**Serum metabolites in male C57BL/6J mice: carbon dioxide euthanasia versus cervical dislocation**

Serum was collected from fasted adult male C57BL/6J mice killed either by carbon dioxide inhalation or by cervical dislocation. Carbon dioxide causes hypercapnia and hypoxia for some time before death, while cervical dislocation is nearly immediate and uses no drug. Metabolites were measured by HILIC LC-MS in negative ion mode.

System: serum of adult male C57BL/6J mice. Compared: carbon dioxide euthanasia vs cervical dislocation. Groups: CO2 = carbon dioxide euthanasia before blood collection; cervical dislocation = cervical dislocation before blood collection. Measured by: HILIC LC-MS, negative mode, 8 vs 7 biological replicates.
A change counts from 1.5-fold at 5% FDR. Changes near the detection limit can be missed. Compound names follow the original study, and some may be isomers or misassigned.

Of 64 compounds compared, 2 were higher and 1 lower in “CO2” than in “cervical dislocation”.

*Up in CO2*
Xanthosine [2.8×, 8/8 agree]
Adenine [2.1×, 8/8 agree]

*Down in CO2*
Phosphocreatine [4.6×, 8/8 agree]

Few metabolites differ between these two euthanasia methods. Xanthosine and adenine, both purine breakdown products, are higher after carbon dioxide, consistent with hypoxic ATP degradation. Phosphocreatine is barely detectable in serum, so its difference should be read with caution.